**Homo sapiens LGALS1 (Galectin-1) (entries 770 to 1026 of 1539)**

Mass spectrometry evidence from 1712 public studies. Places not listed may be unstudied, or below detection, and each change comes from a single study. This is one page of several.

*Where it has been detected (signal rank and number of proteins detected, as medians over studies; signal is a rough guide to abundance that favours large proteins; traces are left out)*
* neutrophils	no. 940 of 3100 (4 studies, 510 to 1400)
* blood plasma	no. 540 of 1000 (3 studies, 440 to 550)
* Ishikawa cells	no. 1300 of 5400 (2 studies, 130 to 2400)
* HCCLM3 cells	no. 1300 of 5800 (1 study)
* embryonic stem cells	no. 1500 of 7100 (4 studies, 170 to 4200)
* UPMD2 cells	no. 1000 of 3200 (1 study)
* naive pluripotent stem cells	no. 1200 of 4300 (1 study)
* tear fluid and conjunctival cells	no. 590 of 1100 (1 study)
* sweat	no. 560 of 920 (2 studies, 550 to 560)
* HepaRG cells	no. 860 of 2200 (3 studies, 860 to 1200)
* T-ALL cells	no. 1300 of 4800 (2 studies, 1100 to 1500)
* giant cell tumor of bone cells	no. 1600 of 7000 (1 study)
* dorsal subventricular zone	no. 520 of 770 (1 study)
* intestinal epithelial cell monolayers	no. 1400 of 5500 (1 study)
* semen	no. 820 of 1800 (1 study)
* intervertebral disc	no. 720 of 1400 (1 study)
* SU.86.86 cells	no. 1700 of 7900 (1 study)
* stem cell-derived cardiomyocyte aggregates	no. 1200 of 4000 (1 study)
* H9 embryonic stem cells	no. 1300 of 4600 (1 study)
* neural progenitor cells	no. 1500 of 5700 (5 studies, 310 to 5100)
* iPSC-derived cardiomyocytes	no. 1500 of 6100 (6 studies, 120 to 2000)
* SCC13 cells	no. 1300 of 4400 (1 study)
* iPSC-derived cardiomyocyte differentiation culture	no. 1300 of 4400 (1 study)
* surgical drain fluid	no. 820 of 1700 (1 study)
* HLE-B3 cells	no. 1400 of 4600 (1 study)
* NCI-H292 cells	no. 910 of 2000 (1 study)
* H292 cells	no. 830 of 1700 (1 study)
* NT2 cells	no. 960 of 2200 (1 study)
* thymus	no. 1100 of 3100 (1 study)
* QBI-293 cells	no. 1700 of 7000 (1 study)
* colorectal cancer organoids	no. 1600 of 6200 (3 studies, 120 to 3900)
* RD cells (Homo sapiens with Enterovirus A71)	no. 1100 of 2600 (1 study)
* BeWo b30 cells	no. 1300 of 4000 (1 study)
* jejunal enterocytes	no. 1700 of 6200 (1 study)
* ABC-1 cells	no. 1300 of 3300 (1 study)
* ocular surface	no. 870 of 1600 (1 study)
* Purkinje cells	no. 1300 of 3400 (1 study)
* HPB-ALL cells	no. 1300 of 3200 (1 study)
* BT-474 cells	no. 1600 of 5200 (2 studies, 1300 to 1900)
* saliva (microbial community with Homo sapiens)	no. 830 of 1400 (1 study)
* colon organoids	no. 1900 of 7500 (1 study)
* gastric tumor tissue	no. 870 of 1500 (1 study)
* air-liquid interface bronchial epithelial cultures (Homo sapiens with Rhinovirus C)	no. 990 of 1900 (1 study)
* kidney tubules	no. 1600 of 5000 (1 study)
* LS174T cells	no. 1800 of 6000 (1 study)
* tear fluid	no. 1200 of 2900 (2 studies, 1100 to 1400)
* iPS cells	no. 1300 of 3400 (5 studies, 890 to 1900)
* LGG275 astrocytoma cells	no. 1700 of 5300 (1 study)
* induced pluripotent stem cells	no. 2100 of 7800 (11 studies, middle half 1400 to 4100)
* induced neurons	no. 2000 of 6700 (4 studies, 540 to 4600)
* GP2d cells	no. 1900 of 6200 (1 study)
* trophectoderm-like cells	no. 2300 of 8600 (1 study)
* iPSC-derived cardiac cells	no. 2100 of 6800 (1 study)
* iPSC-derived podocytes	no. 1500 of 3400 (1 study)
* nasal epithelium ALI culture (Homo sapiens with Severe acute respiratory syndrome coronavirus 2)	no. 1700 of 4300 (1 study)
* ME-1 cells	no. 2000 of 5800 (1 study)
* urine	no. 1100 of 1900 (2 studies, 950 to 1300)
* ChiPS4 cells	no. 1600 of 3900 (1 study)
* MOLT-16 cells	no. 1600 of 3400 (1 study)
* P12-ICHIKAWA cells	no. 1600 of 3300 (1 study)
* MAST109 cells	no. 2500 of 8700 (1 study)
* nasal epithelium ALI culture	no. 1900 of 4300 (1 study)
* osteosarcoma cells	no. 2400 of 7100 (1 study)
* neural stem cells	no. 2700 of 8400 (2 studies, 1900 to 3400)
* OCI-Ly1 cells	no. 2600 of 7900 (1 study)
* Huh7 cells (Homo sapiens with Severe acute respiratory syndrome coronavirus 2)	no. 2300 of 5900 (2 studies, 240 to 4300)
* 92-1 cells	no. 1600 of 2900 (1 study)
* iPSC-derived neural cells	no. 2800 of 8300 (1 study)
* enteroids	no. 2400 of 6300 (1 study)
* urothelial tumor cells	no. 1900 of 3700 (1 study)
* Caco-2 cells (Homo sapiens with Severe acute respiratory syndrome coronavirus 2)	no. 2300 of 5200 (3 studies, 810 to 2600)
* esophageal epithelium	no. 1600 of 2500 (1 study)
* blood	no. 1900 of 3400 (1 study)
* iPSC-derived cardioids	no. 2300 of 4600 (1 study)
* urothelial tumoroids	no. 2100 of 3800 (1 study)
* stem cell-derived cerebral organoids	no. 2500 of 5600 (1 study)
* Caco-2 cells	no. 2500 of 5200 (1 study)
* A673 cells	no. 2700 of 5900 (2 studies, 1700 to 3700)
* NALM-6 cells	no. 3200 of 8100 (1 study)
* HEK293T cells	no. 2800 of 6300 (18 studies, middle half 2400 to 3800)
* pluripotent stem cell-derived neurons	no. 2300 of 4100 (1 study)
* hESC-derived organoids	no. 3100 of 7200 (1 study)
* HEK293 Flp-In cells	no. 3500 of 8400 (1 study)
* HEK293 cells	no. 3200 of 6900 (29 studies, middle half 2100 to 4000)
* RERF-LC-KJ cells	no. 2200 of 3300 (1 study)
* cortical organoids	no. 2800 of 4900 (3 studies, 1100 to 3400)
* stratum corneum	no. 2400 of 3500 (1 study)
* KYSE-270 cells	no. 3700 of 8300 (1 study)
* embryoid bodies	no. 4100 of 9500 (1 study)
* 293T cells (Homo sapiens with Severe acute respiratory syndrome coronavirus 2)	no. 3700 of 7600 (1 study)
* 293T cells	no. 3700 of 7600 (1 study)
* KCNR cells	no. 4000 of 8700 (1 study)
* iPSC-derived neurons	no. 3600 of 6600 (3 studies, 2300 to 4900)
* Kasumi-1 cells	no. 2900 of 4200 (1 study)
* LS180 cells	no. 5000 of 11000 (1 study)
* NCI-H1568 cells	no. 4600 of 7200 (1 study)
* prostate cancer organoids	no. 4600 of 7100 (1 study)
* Flp-In 293 cells	no. 4900 of 7700 (1 study)
* D283 Med cells	no. 5500 of 9600 (1 study)
* T-REx-293 cells	no. 5800 of 8900 (1 study)

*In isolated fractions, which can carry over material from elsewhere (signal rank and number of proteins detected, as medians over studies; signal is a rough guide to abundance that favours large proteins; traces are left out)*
* engineered vascular tissue, soluble extract	no. 4 of 8100 (1 study)
* MDA-MB-231 cells, membranes	no. 5 of 4300 (1 study)
* SH-SY5Y cells, plasma membrane	no. 6 of 4600 (1 study)
* H1299 cells, nuclear inclusions	no. 10 of 3300 (1 study)
* RPE-1 cells, culture medium	no. 2 of 130 (1 study)
* N/TERT keratinocytes, cell surface	no. 11 of 2800 (1 study)
* foreskin fibroblasts, cytoplasm	no. 16 of 5900 (1 study)
* cancer-associated myofibroblasts, culture medium	no. 7 of 1000 (1 study)
* foreskin fibroblasts, nucleus	no. 15 of 4500 (1 study)
* fibroblasts, cytosol	no. 19 of 6100 (1 study)
* fibroblasts, cytosol (Homo sapiens with Murine respirovirus)	no. 20 of 5900 (1 study)
* lung, insoluble fraction	no. 10 of 1400 (1 study)
* RPE1 cells, DNA-protein cross-links	no. 13 of 2200 (1 study)
* fibroblasts, mitochondria-enriched membranes	no. 16 of 3100 (1 study)
* NLF cells, plasma membrane	no. 25 of 4300 (1 study)
* THP-1 cells, culture medium	no. 18 of 2000 (1 study)
* breast cancer cell lines, culture medium	no. 16 of 1500 (1 study)
* IMR-90 cells, insoluble fraction	no. 38 of 7300 (1 study)
* hBMSC-TERT cells, culture medium	no. 6 of 180 (1 study)
* umbilical cord mesenchymal stem cells, extracellular vesicles	no. 5 of 120 (1 study)
* spinal cord, synaptoneurosomes	no. 34 of 5500 (1 study)
* IMR-90 cells, soluble fraction	no. 39 of 7100 (1 study)
* MDA-MB-231 cells, nucleus	no. 32 of 4600 (1 study)
* engineered vascular tissue, ECM-enriched extract (guanidine)	no. 42 of 7800 (1 study)
* mesenchymal progenitors, culture medium	no. 7 of 190 (1 study)
* SK-N-BE(2)-C cells, plasma membrane	no. 37 of 4900 (1 study)
* appendix, lysosome-enriched fraction	no. 26 of 2100 (1 study)
* pancreatic cancer cell lines, cell surface	no. 35 of 3600 (1 study)
* dental pulp stem cells, culture medium	no. 29 of 2300 (1 study)
* pancreatic cells, culture medium	no. 12 of 370 (1 study)
* MDS-L cells, nucleus	no. 31 of 2400 (1 study)
* pancreatic stellate cells, culture medium	no. 29 of 2100 (1 study)
* MRC-5 cells, membranes	no. 27 of 1800 (2 studies, 24 to 30)
* THP-1 macrophages, culture medium	no. 21 of 970 (3 studies, 13 to 24)
* HS-5 cells, culture medium	no. 30 of 1900 (1 study)
* iPSC-derived astrocytes, culture medium	no. 39 of 3100 (1 study)
* U937 cells, culture medium	no. 32 of 2100 (1 study)
* umbilical vein endothelial cells, mitochondria (Homo sapiens with Acinetobacter baumannii)	no. 36 of 2600 (1 study)
* MDA-MB-231 cells, cytosol	no. 48 of 4200 (1 study)
* U2OS cells, mitochondria-enriched membranes	no. 47 of 3900 (1 study)
* myoblasts, membranes	no. 42 of 3000 (1 study)
* OMM2.5 cells, extracellular vesicles	no. 31 of 1600 (1 study)
* lung fibroblasts, extracellular matrix	no. 23 of 850 (1 study)
* iPSC-derived motor neurons, synaptosomes	no. 47 of 3300 (1 study)
* hippocampus, RIPA buffer extract	no. 54 of 4200 (1 study)
* circulating angiogenic cells, culture medium	no. 29 of 1100 (1 study)
* trophectoderm stem cells, extracellular vesicles	no. 42 of 2300 (1 study)
* umbilical vein endothelial cells, culture medium	no. 10 of 120 (1 study)
* iPSC-derived astrocytes, extracellular vesicles	no. 55 of 3600 (1 study)
* brain microvascular endothelial cells, culture medium	no. 38 of 1700 (1 study)
* myotubes, culture medium	no. 48 of 2500 (1 study)
* HBEC34-KT cells, culture medium	no. 36 of 1400 (1 study)
* mesenchymal stem cells, culture medium	no. 30 of 950 (1 study)
* iPSC-derived astrocytes, extracellular vesicles (Homo sapiens with JC polyomavirus)	no. 59 of 3600 (1 study)
* breast adipose tissue, extracellular vesicles	no. 47 of 2300 (1 study)
* adipocytes, culture medium	no. 40 of 1600 (1 study)
* bone marrow mesenchymal stem cells, culture medium	no. 29 of 760 (2 studies, 7 to 51)
* BJ fibroblasts, protein aggregates	no. 43 of 1500 (1 study)
* stem cells from human exfoliated deciduous teeth, culture medium	no. 52 of 2100 (1 study)
* mesenchymal stromal cells, extracellular vesicles	no. 53 of 2200 (1 study)
* MIA PaCa-2 cells, culture medium	no. 58 of 2600 (2 studies, 56 to 60)
* HUVEC, culture medium	no. 66 of 3100 (1 study)
* iPSC-derived cardiac fibroblast matrix, decellularized extracellular matrix	no. 90 of 5700 (1 study)
* amniotic mesenchymal stem cells, culture medium	no. 39 of 970 (1 study)
* dermal fibroblasts, extracellular matrix	no. 47 of 1400 (1 study)
* vascular smooth muscle cells, extracellular vesicles	no. 80 of 3900 (1 study)
* LN-308 cells, culture medium	no. 42 of 1100 (1 study)
* virions (Human betaherpesvirus 5 with Homo sapiens)	no. 62 of 2300 (2 studies, 27 to 97)
* aorta, whole extract	no. 49 of 1200 (1 study)
* HUVEC, extracellular matrix deposit	no. 59 of 1700 (1 study)
* monocyte-derived macrophages, culture medium	no. 44 of 930 (1 study)
* fibroblasts, virions (human cytomegalovirus with Homo sapiens)	no. 29 of 400 (1 study)
* EBV B lymphoblastoid cells, cell surface	no. 76 of 2700 (1 study)
* pancreatic ductal adenocarcinoma cells, secretome	no. 81 of 3100 (1 study)
* bone marrow mesenchymal stromal cells, culture medium	no. 50 of 1100 (2 studies, 26 to 73)
* U2OS cells, SDS-insoluble fraction	no. 49 of 1000 (1 study)
* umbilical vein endothelial cells, mitochondria	no. 84 of 2900 (1 study)
* hippocampus, lysis buffer extract	no. 100 of 4300 (1 study)
* NCI-H358 cells in decellularized lung scaffold, extracellular matrix extract (Homo sapiens with Rattus norvegicus)	no. 87 of 3000 (1 study)
* frontal cortex, aggregate-depleted supernatant	no. 64 of 1500 (1 study)
* SK-N-AS cells, plasma membrane	no. 110 of 4400 (1 study)
* myeloma cell lines, cell surface	no. 48 of 850 (1 study)
* HCT116 cells, membranes	no. 94 of 3100 (2 studies, 40 to 150)
* PANC-1 cells, extracellular vesicles	no. 86 of 2500 (1 study)
* dermis, guanidine-extractable matrix	no. 20 of 140 (1 study)
* atherosclerotic plaque, culture medium	no. 37 of 470 (1 study)
* pancreatic cancer cell lines, nucleus	no. 91 of 2800 (1 study)
* HCT116 cells, culture medium	no. 86 of 2400 (2 studies, 43 to 130)
* ASC52telo cells, extracellular vesicles	no. 110 of 3700 (1 study)
* WI-26 fibroblasts, culture medium	no. 79 of 2000 (1 study)
* AC16 cells, extracellular vesicles	no. 81 of 2000 (1 study)
* ovary, extracellular matrix-enriched fraction	no. 27 of 220 (1 study)
* SW480 cells, culture medium	no. 110 of 3700 (2 studies, 65 to 160)
* MDA-MB-231 cells, extracellular vesicles	no. 77 of 1800 (7 studies, 20 to 320)
* glioma cells, extracellular vesicles	no. 60 of 980 (1 study)
* Wharton's jelly mesenchymal stem cells, culture medium	no. 22 of 120 (1 study)
* aorta, heparin cation exchange peak	no. 87 of 1900 (1 study)
* MEG-01 cells, secretome	no. 98 of 2300 (1 study)
* HCT116 cells, extracellular vesicles	no. 87 of 1800 (1 study)
* HCA2 fibroblasts, cytosol	no. 36 of 300 (1 study)
* BT-549 cells, extracellular vesicles	no. 22 of 110 (1 study)
* MDA-MB-231 cells, cell surface	no. 45 of 450 (1 study)
* glomerulus, extracellular matrix-enriched fraction	no. 70 of 1100 (1 study)
* MOLM-14 cells, extracellular vesicles	no. 120 of 2800 (1 study)
* angular gyrus, Sarkosyl-soluble fraction	no. 140 of 4000 (1 study)
* HUVEC, extracellular vesicles (Homo sapiens with Zika virus)	no. 57 of 660 (1 study)
* placental mesenchymal stromal cells, extracellular vesicles	no. 67 of 880 (1 study)
* pancreatic stellate cells, cell surface	no. 95 of 1800 (1 study)
* T-47D cells, extracellular vesicles	no. 60 of 690 (1 study)
* lung, extracellular vesicles	no. 98 of 1800 (1 study)
* PANC-1 cells, culture medium	no. 110 of 2200 (2 studies, 49 to 170)
* cancer-associated fibroblasts, culture medium	no. 120 of 2300 (2 studies, 99 to 130)
* K562 cells, lysosomes	no. 150 of 3700 (1 study)
* trophectoderm stem cells, cell surface	no. 80 of 1000 (1 study)
* trophectoderm stem cells, nanovesicles	no. 120 of 2100 (1 study)
* dermal fibroblasts, culture medium	no. 59 of 540 (3 studies, 37 to 110)
* MCF7 cells, cytosol	no. 73 of 810 (1 study)
* lung cancer cell lines, culture medium	no. 170 of 4100 (1 study)
* H1299 cells, extracellular vesicles	no. 66 of 640 (1 study)
* SH-SY5Y cells, cell surface	no. 120 of 2300 (1 study)
* pancreatic cancer cell lines, culture medium	no. 140 of 2900 (2 studies, 110 to 180)
* L363 cells, cell surface	no. 140 of 3000 (1 study)
* cardiac progenitor cells, extracellular vesicles	no. 82 of 960 (2 studies, 79 to 84)
* glomerulus, cellular fraction	no. 130 of 2300 (1 study)
* PC-3 cells, membranes	no. 180 of 4600 (1 study)
* HCT116 cells, cytoplasm	no. 150 of 3000 (2 studies, 18 to 280)
* HL-60 cells, SMA-resistant membranes	no. 100 of 1400 (1 study)
* brain microvascular endothelial cells, extracellular vesicles	no. 110 of 1500 (3 studies, 80 to 480)
* brain microvascular endothelial cells, extracellular vesicles (Homo sapiens with Escherichia coli)	no. 99 of 1200 (1 study)
* MHCCLM3 cells, extracellular vesicles	no. 110 of 1500 (1 study)
* amniotic epithelial cells, culture medium	no. 86 of 890 (1 study)
* fallopian tube, extracellular matrix-enriched fraction	no. 32 of 120 (1 study)
* IMR-90 cells, lysosomes	no. 100 of 1300 (1 study)
* THP-1 cells, cell surface	no. 68 of 540 (1 study)
* white matter, extracellular vesicles	no. 170 of 3500 (1 study)
* 16HBE14o- cells, microvesicles	no. 180 of 3800 (1 study)
* coronary artery endothelial cells, nucleus	no. 100 of 1200 (1 study)
* dermis, salt-extractable matrix	no. 75 of 640 (1 study)
* SEM cells, cell surface	no. 150 of 2400 (1 study)
* MIA PaCa-2 cells, cell surface	no. 110 of 1300 (1 study)
* RPE1 cells, chromatin	no. 200 of 4600 (1 study)
* Ewing sarcoma xenograft tumors, plasma membrane (Homo sapiens with Mus musculus)	no. 130 of 1800 (1 study)
* MDA-MB-231 cells, perchloric acid-soluble fraction	no. 72 of 540 (1 study)
* SiHa cells, cytoplasm	no. 140 of 2200 (1 study)
* aorta, anion exchange late peak	no. 110 of 1200 (1 study)
* skin fibroblasts, extracellular vesicles	no. 71 of 520 (1 study)
* CD4+ T cells, cell surface	no. 65 of 420 (1 study)
* cingulate gyrus, sarkosyl-insoluble fraction	no. 100 of 1100 (1 study)
* aorta, anion exchange early peak	no. 110 of 1200 (1 study)
* U937-derived macrophages, culture medium	no. 44 of 180 (1 study)
* aortic valve, core matrisome extract	no. 91 of 740 (1 study)
* adipocytes, extracellular vesicles	no. 100 of 920 (1 study)
* T98G cells, culture medium	no. 73 of 450 (1 study)
* 16HBE14o- cells, extracellular vesicles	no. 120 of 1200 (1 study)
* dermal fibroblasts, microfibrils	no. 58 of 270 (1 study)
* myeloma plasma cells, cell surface	no. 160 of 2000 (1 study)
* fibroblasts, organelles (Homo sapiens with Murine respirovirus)	no. 290 of 6700 (1 study)